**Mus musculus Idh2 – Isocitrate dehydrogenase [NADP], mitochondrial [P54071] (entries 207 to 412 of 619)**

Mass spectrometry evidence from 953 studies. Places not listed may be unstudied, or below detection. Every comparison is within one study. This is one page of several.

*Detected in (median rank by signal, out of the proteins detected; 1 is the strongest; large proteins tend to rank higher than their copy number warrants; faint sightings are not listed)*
  intestine: rank 510 of 6000 (4 studies, 360 to 810)
  bone marrow-derived dendritic cells (Mus musculus with Murine coronavirus): rank 330 of 2600 (1 study)
  midbrain: rank 470 of 5100 (1 study)
  paw skin: rank 550 of 6900 (2 studies, 510 to 590)
  thalamus: rank 470 of 5200 (2 studies, 400 to 540)
  spleen B cells: rank 510 of 5900 (2 studies, 470 to 550)
  olfactory bulb: rank 400 of 3600 (3 studies, 330 to 830)
  cochlea: rank 240 of 1300 (1 study)
  pulmonary artery smooth muscle cells: rank 320 of 2200 (1 study)
  ileum: rank 270 of 1600 (3 studies, 230 to 320)
  alveolar macrophages: rank 430 of 4000 (1 study)
  B16-F10 cells: rank 590 of 7400 (1 study)
  sciatic nerve: rank 560 of 6400 (5 studies, 350 to 610)
  colon tuft cells: rank 200 of 830 (1 study)
  TtT/GF cells: rank 310 of 2000 (1 study)
  MPC3 cells: rank 360 of 2500 (1 study)
  tenocytes: rank 560 of 6200 (1 study)
  hypothalamus: rank 450 of 3900 (9 studies, middle half 340 to 500)
  cortico-hippocampal neurons: rank 440 of 3800 (1 study)
  skeletal muscle endothelial cells: rank 210 of 810 (1 study)
  liver endothelial cells: rank 460 of 4100 (1 study)
  immortalized bone marrow-derived macrophages: rank 480 of 4400 (5 studies, 290 to 1000)
  spermatogonia: rank 620 of 7300 (1 study)
  muscle satellite cells: rank 380 of 2700 (1 study)
  lens fiber cells: rank 350 of 2300 (1 study)
  visceral adipose tissue: rank 580 of 6300 (2 studies, 210 to 960)
  Hepa 1-6 cells: rank 580 of 6100 (2 studies, 550 to 610)
  skin fibroblasts: rank 540 of 5400 (1 study)
  naive CD4+ T cells: rank 430 of 3500 (4 studies, 170 to 970)
  activated T cells: rank 350 of 2300 (1 study)
  cortical neurons: rank 520 of 4900 (9 studies, middle half 410 to 970)
  skin: rank 390 of 2600 (4 studies, 210 to 850)
  hepatocellular carcinoma tumor: rank 260 of 1100 (1 study)
  hippocampus: rank 500 of 4100 (48 studies, middle half 390 to 620)
  striatum: rank 540 of 4700 (11 studies, middle half 500 to 700)
  dorsal root ganglion: rank 700 of 7900 (3 studies, 310 to 710)
  prefrontal cortex: rank 600 of 5600 (4 studies, 540 to 930)
  brain: rank 530 of 4400 (44 studies, middle half 480 to 660)
  T cells: rank 570 of 5100 (4 studies, 370 to 1800)
  gastruloids: rank 570 of 5000 (1 study)
  bone marrow-derived macrophages: rank 490 of 3600 (13 studies, middle half 350 to 580)
  splenic CD4+ T cells: rank 340 of 1700 (1 study)
  lung neutrophils: rank 520 of 4000 (2 studies, 180 to 860)
  embryo: rank 630 of 5700 (1 study)
  gonadal white adipose tissue: rank 270 of 1000 (1 study)
  retinal progenitor cells: rank 590 of 4700 (1 study)
  bone marrow: rank 440 of 2600 (5 studies, 150 to 560)
  small intestine: rank 660 of 6000 (2 studies, 590 to 730)
  ileum (Mus musculus with Schistosoma mansoni): rank 280 of 1100 (1 study)
  bone marrow-derived dendritic cells: rank 470 of 2900 (2 studies, 290 to 640)
  naive CD8+ T cells: rank 600 of 4700 (2 studies, 560 to 650)
  CD4+ T cells: rank 690 of 6100 (9 studies, middle half 450 to 750)
  corpus callosum: rank 640 of 5100 (2 studies, 590 to 690)
  CGR8 cells: rank 700 of 6000 (1 study)
  mammary xenograft tumor (Homo sapiens with Mus musculus): rank 820 of 8100 (1 study)
  prostate: rank 500 of 3100 (2 studies, 460 to 550)
  embryonic stem cells: rank 640 of 4900 (26 studies, middle half 360 to 930)
  frontal cortex: rank 600 of 4200 (3 studies, 480 to 780)
  primary neurons: rank 660 of 5000 (2 studies, 210 to 1100)
  pancreatic cancer organoids: rank 670 of 5100 (1 study)
  cerebral cortex: rank 630 of 4400 (16 studies, middle half 530 to 860)
  activated splenocytes: rank 670 of 5000 (1 study)
  MH22a cells: rank 750 of 6300 (1 study)
  B cells: rank 740 of 6000 (3 studies, 620 to 2200)
  sperm: rank 620 of 4200 (3 studies, 250 to 1000)
  blood myeloid cells: rank 740 of 6000 (1 study)
  Th2 cells: rank 810 of 7200 (2 studies, 710 to 920)
  bone marrow neutrophils: rank 590 of 3700 (4 studies, 360 to 830)
  C2C12 myoblasts: rank 400 of 1700 (1 study)
  cortical projection neurons: rank 370 of 1400 (1 study)
  Ba/F3 cells: rank 680 of 4900 (3 studies, 240 to 760)
  ear dermis: rank 440 of 2000 (1 study)
  lung tumor-derived cells: rank 420 of 1800 (1 study)
  cortex: rank 580 of 3400 (4 studies, 100 to 770)
  back skin dermis: rank 440 of 1900 (1 study)
  pericytes: rank 730 of 5000 (1 study)
  CLU177 cells: rank 660 of 4100 (1 study)
  cardiac endothelial cells: rank 480 of 2100 (1 study)
  somatosensory cortex: rank 170 of 250 (1 study)
  ventral tegmental area: rank 620 of 3200 (1 study)
  CD8+ T cells: rank 910 of 6500 (14 studies, middle half 600 to 1300)
  cerebellum: rank 680 of 3600 (11 studies, middle half 520 to 770)
  spinal cord: rank 650 of 3300 (6 studies, 450 to 1300)
  testis: rank 840 of 5200 (9 studies, middle half 650 to 1100)
  activated B cells: rank 1000 of 7800 (2 studies, 950 to 1100)
  neural retina: rank 940 of 6200 (2 studies, 730 to 1100)
  carotid artery: rank 200 of 300 (1 study)
  E0771 cells: rank 920 of 6000 (1 study)
  medial prefrontal cortex: rank 580 of 2400 (1 study)
  pre-B cells: rank 660 of 3000 (2 studies, 550 to 760)
  ventral mesencephalon: rank 460 of 1500 (1 study)
  activated CD4+ T cells: rank 820 of 4600 (2 studies, 710 to 930)
  nucleus accumbens: rank 500 of 1700 (4 studies, 310 to 900)
  blastocyst: rank 790 of 4200 (5 studies, 630 to 2000)
  lymph node T cells: rank 1000 of 7000 (1 study)
  cultured hippocampal neurons: rank 840 of 4400 (1 study)
  marginal zone B cells: rank 890 of 4900 (1 study)
  splenic marginal zone B cells: rank 890 of 4900 (1 study)
  intestinal smooth muscle: rank 400 of 960 (1 study)
  retina: rank 800 of 3800 (14 studies, middle half 690 to 1100)
  RIL-175 cells: rank 570 of 1900 (1 study)
  motor cortex: rank 600 of 2100 (1 study)
  bone marrow-derived macrophages (Mus musculus with Mycobacterium avium): rank 620 of 2100 (1 study)
  liver sinusoidal endothelial cells: rank 1100 of 6500 (1 study)
  medial forebrain bundle: rank 530 of 1500 (1 study)
  neural progenitor cells: rank 690 of 2400 (3 studies, 130 to 800)
  dendritic cells: rank 340 of 560 (1 study)
  urine: rank 540 of 1300 (2 studies, 400 to 670)
  T-cell blasts: rank 960 of 4100 (1 study)
  caudate putamen: rank 570 of 1500 (1 study)
  seminal vesicle: rank 360 of 560 (1 study)
  dentate gyrus granule cell layer: rank 980 of 3700 (1 study)
  induced regulatory T cells: rank 1000 of 3800 (1 study)
  RAW264.7 cells (Mus musculus with Streptococcus suis): rank 880 of 2800 (1 study)
  mammary tumor cells: rank 880 of 2800 (2 studies, 650 to 1100)
  cornea: rank 540 of 1000 (2 studies, 520 to 560)
  cytotoxic T cells: rank 1400 of 6600 (5 studies, 1200 to 2200)
  synovial fluid cells: rank 970 of 3100 (1 study)
  colonic mucus: rank 680 of 1500 (1 study)
  Purkinje cells: rank 900 of 2600 (1 study)
  cornea (Mus musculus with Homo sapiens): rank 520 of 830 (1 study)
  brainstem: rank 1000 of 3300 (1 study)
  bone marrow stromal cells: rank 520 of 800 (1 study)
  γδT17 cells: rank 1500 of 6100 (1 study)
  bEnd.3 cells: rank 1400 of 5300 (2 studies, 1200 to 1600)
  intestinal villus: rank 630 of 1000 (1 study)
  Th17 cells: rank 1400 of 4600 (2 studies, 860 to 1900)
  blood plasma: rank 850 of 1700 (2 studies, 390 to 1300)
  forebrain excitatory neurons: rank 1400 of 4700 (1 study)
  hippocampal CA pyramidal cell layer: rank 1300 of 3800 (1 study)
  natural killer cells: rank 1500 of 4600 (2 studies, 1100 to 1900)
  intestinal crypts: rank 1400 of 3800 (2 studies, 730 to 2100)
  saliva: rank 1300 of 2700 (1 study)
  reticulocytes: rank 1200 of 2700 (1 study)
  morula: rank 1400 of 3300 (1 study)
  cerebrospinal fluid: rank 1100 of 2000 (2 studies, 750 to 1500)
  dentate gyrus: rank 1600 of 3800 (2 studies, 1400 to 1700)
  ML-1 cells: rank 2400 of 7000 (1 study)
  cecal contents (microbial community with Mus musculus): rank 1300 of 1800 (1 study)
  hippocampal graft (Homo sapiens with Mus musculus): rank 2800 of 7600 (1 study)
  pancreatic ductal adenocarcinoma xenograft (Homo sapiens with Mus musculus): rank 1700 of 2800 (1 study)
  mini-oocytes: rank 2600 of 6000 (1 study)
  round spermatids: rank 3300 of 5200 (1 study)
  spermatocytes: rank 4600 of 7000 (1 study)

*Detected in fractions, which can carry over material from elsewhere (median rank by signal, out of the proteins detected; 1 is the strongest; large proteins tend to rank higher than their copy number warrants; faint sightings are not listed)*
  kidney, nuclear extract: rank 10 of 7200 (1 study)
  heart left ventricle, soluble fraction: rank 8 of 3800 (1 study)
  heart, mitochondria: rank 7 of 890 (16 studies, middle half 7 to 20)
  kidney tubular epithelial cells, mitochondria: rank 11 of 1400 (1 study)
  heart, decellularized extracellular matrix: rank 18 of 2600 (1 study)
  liver, nuclear extract: rank 42 of 6500 (1 study)
  kidney, mitochondria: rank 20 of 1100 (2 studies, 16 to 25)
  lung, nuclear extract: rank 54 of 7400 (1 study)
  heart, membranes: rank 43 of 3800 (2 studies, 38 to 48)
  brown adipocytes, mitochondria: rank 41 of 3200 (1 study)
  gastrocnemius muscle, soluble fraction: rank 58 of 4300 (1 study)
  GT1-7 cells, light organelle pellet: rank 69 of 3500 (1 study)
  bone marrow, membranes: rank 130 of 8500 (1 study)
  GT1-7 cells, mitochondria: rank 84 of 3400 (1 study)
  brown adipose tissue, mitochondria: rank 51 of 1100 (7 studies, 38 to 78)
  splenic dendritic cells, intracellular compartment: rank 65 of 1500 (1 study)
  skeletal muscle, cytosol: rank 70 of 1500 (1 study)
  liver, cytoplasm: rank 150 of 6600 (1 study)
  kidney, extracted fraction: rank 97 of 2300 (1 study)
  pancreas, soluble fraction: rank 130 of 4000 (1 study)
  skeletal muscle, mitochondria: rank 40 of 340 (3 studies, 33 to 43)
  lung, extracellular vesicles: rank 130 of 3600 (1 study)
  triceps brachii muscle, soluble fraction: rank 62 of 720 (1 study)
  heart, integral membranes: rank 90 of 1100 (1 study)
  brain microvessels, microvascular fragments: rank 260 of 9100 (1 study)
  liver, mitochondria: rank 120 of 1600 (9 studies, middle half 100 to 200)
  primary hepatocytes, insoluble fraction: rank 150 of 2200 (1 study)
  lung, soluble fraction: rank 140 of 1900 (1 study)
  frontal cortex, synaptosomes: rank 190 of 3000 (1 study)
  hepatic stellate cells, membranes: rank 230 of 3900 (1 study)
  kidney, integral membranes: rank 160 of 1700 (1 study)
  embryonic fibroblasts, membranes: rank 230 of 3700 (1 study)
  4T1 cells, big extracellular vesicles: rank 97 of 620 (1 study)
  triceps brachii muscle, myofibrillar fraction: rank 88 of 460 (1 study)
  small intestine, extracellular vesicles: rank 120 of 900 (1 study)
  cancer-associated fibroblasts, culture medium: rank 260 of 3400 (1 study)
  C2C12 cells, cytoplasm: rank 380 of 6900 (1 study)
  lung, integral membranes: rank 220 of 2200 (1 study)
  striatum, synaptic mitochondria: rank 150 of 1000 (1 study)
  liver, membranes: rank 290 of 3500 (1 study)
  brain, mitochondria: rank 240 of 2400 (3 studies, 180 to 250)
  intestinal organoids, mitochondria: rank 270 of 2700 (1 study)
  tail tendon, soluble fraction: rank 270 of 2600 (1 study)
  skeletal muscle, soluble fraction: rank 290 of 3100 (1 study)
  primary myoblasts, cytoplasm: rank 330 of 3800 (1 study)
  hippocampus, P2 membrane fraction: rank 300 of 2900 (1 study)
  skeletal muscle, myofibrillar fraction: rank 190 of 1100 (1 study)
  lung, insoluble fraction: rank 260 of 2000 (1 study)
  splenic dendritic cells, plasma membrane: rank 220 of 1400 (1 study)
  embryonic stem cells, nucleus: rank 380 of 4200 (1 study)
  reprogrammed hepatocytes, culture medium: rank 260 of 1700 (1 study)
  liver, extracellular matrix: rank 340 of 2800 (1 study)
  cerebral cortex, synaptosomes: rank 510 of 6400 (2 studies, 320 to 710)
  urinary bladder, integral membranes: rank 280 of 1800 (1 study)
  hippocampus, FACS-sorted mossy fiber synaptosomes: rank 330 of 2400 (1 study)
  striatum, synaptosomes: rank 580 of 7800 (1 study)
  skeletal muscle, integral membranes: rank 220 of 1100 (1 study)
  cerebral cortex, synaptoneurosomes: rank 490 of 5500 (2 studies, 300 to 690)
  3T3-J2 fibroblasts, culture medium: rank 220 of 1100 (1 study)
  synaptosomes: rank 330 of 2300 (2 studies, 300 to 360)
  embryonic fibroblasts, chromatin gradient fraction 5: rank 160 of 570 (1 study)
  B16-F10 cells, protein aggregates: rank 270 of 1400 (1 study)